**Homo sapiens GNA14 Guanine nucleotide-binding protein subunit alpha-14**

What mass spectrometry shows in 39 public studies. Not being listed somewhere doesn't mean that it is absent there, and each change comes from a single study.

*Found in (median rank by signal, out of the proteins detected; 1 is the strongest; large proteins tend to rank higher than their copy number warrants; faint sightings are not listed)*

urinary bladder: #1200 of 4600 (1 study)
iPSC-derived endothelial cells: #1800 of 6700 (1 study)
valve interstitial cells: #2400 of 7600 (1 study)
liver endothelial cells: #2700 of 8400 (1 study)
Ewing sarcoma cells: #2700 of 7300 (1 study)
Caki-1 cells: #1500 of 2200 (1 study)
monocytes: #1900 of 2800 (1 study)
monocytes (Homo sapiens with Zika virus): #2000 of 2800 (1 study)
lentoid bodies: #3500 of 8700 (1 study)
embryoid bodies: #3900 of 9500 (1 study)
sperm: #2900 of 5000 (1 study)
colon: #2700 of 4400 (1 study)
medulloblastoma: #3600 of 7200 (1 study)
NCI-H1975 cells: #3900 of 7900 (1 study)
AML blasts: #3200 of 5000 (1 study)
hepatic stellate cells: #3700 of 6400 (1 study)
liver sinusoidal endothelial cells: #4000 of 6800 (1 study)
Ishikawa cells: #4200 of 6800 (1 study)
liver: #4100 of 6300 (2 studies, 3300 to 4800)
MCF7 cells: #4500 of 7800 (1 study)
cardiac endothelial cells: #4700 of 8400 (1 study)
induced pluripotent stem cells: #4600 of 7900 (4 studies, 3900 to 5600)
dermal microvascular endothelial cells: #4300 of 6500 (1 study)
IMR-90 cells: #4600 of 7500 (1 study)
SK-MEL-2 cells: #5500 of 8000 (1 study)
LPS141 cells: #5700 of 8200 (1 study)

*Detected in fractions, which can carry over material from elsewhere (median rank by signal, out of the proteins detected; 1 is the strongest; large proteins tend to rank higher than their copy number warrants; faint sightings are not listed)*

neuroblastoma xenograft, plasma membrane: #300 of 4400 (1 study)
bronchial epithelial cells, mucus: #470 of 4000 (1 study)
nasal epithelial cells, mucus: #490 of 4000 (1 study)
middle frontal gyrus, membranes: #460 of 1700 (1 study)
Jurkat cells, extracellular vesicles: #940 of 3600 (1 study)
KE-37 cells, centrosomes: #860 of 3000 (1 study)

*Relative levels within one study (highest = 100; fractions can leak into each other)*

MCF7 cells 100, BT-549 cells 80, SK-BR-3 cells 56, HCC70 cells 35, down to LCC2 cells 22
HCC1419 cells 100, MCF7 cells 47, CAL-51 cells 15, BT-20 cells 14, down to HCC38 cells 9
Jurkat cells 100, NCI-H1975 cells 90, MCF7 cells 68, SK-MEL-2 cells 53, down to K562 cells 27

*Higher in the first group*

term vs second trimester gestation, in extracellular vesicles isolated from human amniotic fluid: 4.4× (n=6)
60 days of differentiation vs undifferentiated stem cells, in human neocortex-derived neuroepithelial stem cell cultures: 2.4× (n=3)
90 days of differentiation vs undifferentiated stem cells, in human neocortex-derived neuroepithelial stem cell cultures: 2.2× (n=3)
120 days of differentiation vs undifferentiated stem cells, in human neocortex-derived neuroepithelial stem cell cultures: 2.4× (n=2)
iPSC 201B7 vs parental dermal fibroblasts, in human induced pluripotent stem cells 201B7 vs human dermal fibroblasts HDF1388 in culture: 2.8× (n=3)
pro-fibrotic conditions (no bFGF, higher seeding density) vs control (bFGF), in decellularized extracellular matrix deposited by iPSC-derived cardiac fibroblasts: 2.9× (n=3)
day 17 of differentiation vs day 0, in human induced pluripotent stem cells differentiated into keratinocytes in culture: 1.7× (n=5)
doxycycline-induced EWSR1-FLI1 knockdown vs untreated, in human POE Ewing sarcoma cells with doxycycline-inducible EWSR1-FLI1 shRNA: 1.9× (n=3)
retinoic acid in 10% FBS for 6 days vs undifferentiated, in human SH-SY5Y neuroblastoma cells: 3.5× (n=3)
retinoic acid in 3% FBS for 6 days vs undifferentiated, in human SH-SY5Y neuroblastoma cells: 3.5× (n=3)
periprosthetic joint infection vs non-infectious arthroplasty failure, in sonicate fluid from arthroplasty components removed at revision surgery from people: 1.6× (n=24)
temozolomide for 6 days vs untreated, in human U251 glioblastoma cells under continuous temozolomide treatment: 2.7× (n=5)
temozolomide for 10 days vs untreated, in human U251 glioblastoma cells under continuous temozolomide treatment: 2× (n=5)

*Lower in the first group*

embryoid bodies vs iPSCs, in embryoid bodies differentiated from human hi12 iPSCs vs human hi12 induced pluripotent stem cells: 4.4× (n=3)
day 7 of neuronal induction vs undifferentiated iPSCs, in human iPSC-derived cells carrying doxycycline-inducible NGN2, cultured feeder-free: quantified only in iPSC (n=3)
day 14 of neuronal induction vs undifferentiated iPSCs, in human iPSC-derived cells carrying doxycycline-inducible NGN2, cultured feeder-free: quantified only in iPSC (n=3)
passage 0 vs day 17 of differentiation, in human induced pluripotent stem cells differentiated into keratinocytes in culture: 2.1× (n=5)
squamous cell carcinoma vs adenocarcinoma, in early-stage non-small cell lung cancer tumours: 1.7× (n=32)
large cell carcinoma vs adenocarcinoma, in early-stage non-small cell lung cancer tumours: 1.5× (n=22)
large cell neuroendocrine carcinoma vs adenocarcinoma, in early-stage non-small cell lung cancer tumours: 1.4× (n=10)
reconditioning with whole blood vs decellularized, in tissue-engineered human veins: 1.4× (n=15)